# Sus scrofa SPARC SPARC

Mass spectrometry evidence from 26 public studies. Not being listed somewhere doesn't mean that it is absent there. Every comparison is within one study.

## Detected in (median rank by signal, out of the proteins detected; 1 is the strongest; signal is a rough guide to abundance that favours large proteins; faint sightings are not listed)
articular cartilage [#39 of 520 (1 study)]
artery [#110 of 2100 (1 study)]
cerebrospinal fluid [#160 of 740 (1 study)]
mandibular alveolar bone [#140 of 400 (1 study)]
lung [#600 of 4200 (2 studies, 600 to 610)]
maxillary alveolar bone [#200 of 430 (1 study)]
breast [#720 of 2200 (1 study)]
lung upper lobe [#840 of 2900 (1 study)]
skeletal muscle [#730 of 2100 (3 studies, 640 to 800)]
skeletal muscle (upper arm) [#650 of 1600 (1 study)]
muscle satellite cells [#920 of 2700 (1 study)]
airway leukocytes [#880 of 2400 (1 study)]
lung lower lobe [#1000 of 3200 (1 study)]
glomerulus [#730 of 1400 (1 study)]
skeletal muscle (thigh) [#840 of 1700 (1 study)]
lung [#1400 of 4600 (1 study)]
endometrium [#1600 of 5100 (1 study)]
liver [#1700 of 5600 (1 study)]
longissimus dorsi muscle [#1800 of 5100 (1 study)]
granulosa cells [#1600 of 3700 (2 studies, 910 to 2300)]
fermented sausage (Sus scrofa with Lactococcus lactis) [#1200 of 1900 (1 study)]
caudate nucleus [#1900 of 5100 (1 study)]
heart left ventricle [#1600 of 3500 (1 study)]
cerebral cortex [#2000 of 4600 (1 study)]
anterior pituitary cells [#2600 of 6400 (1 study)]
adenohypophysis [#1700 of 2600 (1 study)]
pancreas [#2700 of 6000 (1 study)]
left atrium [#2500 of 5200 (1 study)]
right atrium [#2500 of 5200 (1 study)]
pituitary gland [#3000 of 6400 (1 study)]
left ventricle [#2800 of 5000 (1 study)]
right ventricle [#2900 of 5000 (1 study)]

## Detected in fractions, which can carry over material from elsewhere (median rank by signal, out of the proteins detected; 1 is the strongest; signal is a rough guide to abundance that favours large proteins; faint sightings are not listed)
artery, decellularized extracellular matrix [#490 of 2400 (1 study)]

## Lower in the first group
240 days vs 60 days of age [backfat of Ningxiang barrow pigs]: 1.4x (n=3)
360 days vs 60 days of age [backfat of Ningxiang barrow pigs]: 1.4x (n=3)
6 months vs 0 months old, small-body Lijiang pigs [longissimus dorsi muscle of small-body Lijiang pigs]: 1.9x (n=3)